== mfd Transcription-repair-coupling factor, Staphylococcus aureus ==

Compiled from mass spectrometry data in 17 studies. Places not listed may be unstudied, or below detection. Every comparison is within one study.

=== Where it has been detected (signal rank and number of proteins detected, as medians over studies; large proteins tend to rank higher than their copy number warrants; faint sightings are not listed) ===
* cultured cells  #630 of 1400 (15 studies, middle half 450 to 850)

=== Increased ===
* 500 µM 2,2-dipyridyl (6 h) vs untreated [Staphylococcus aureus USA300 LAC wild-type cells grown in TSB]: 1.6-fold (n=3)
* 6 µM L15 (5 h) vs DMSO [Staphylococcus aureus USA300 Lac (JE2) cells]: 1.7-fold (n=4)
* cefazolin (16 µg/mL) vs untreated [Staphylococcus aureus USA300 JE2 cultures in BHI broth]: 3.5-fold (n=3)
* growth on bovine serum vs growth on BHI [Staphylococcus aureus JE2 (MRSA) cultures grown on agar]: 1.5-fold (n=5)

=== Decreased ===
* monensin-resistant mutant 1 vs susceptible parent strain [Staphylococcus aureus USA300 JE2 strains grown in Mueller-Hinton broth]: 1.3-fold (n=2)
* 16 h vs 3 h of growth [cells of Staphylococcus aureus USA300 LAC grown in TSB]: 1.9-fold (n=4)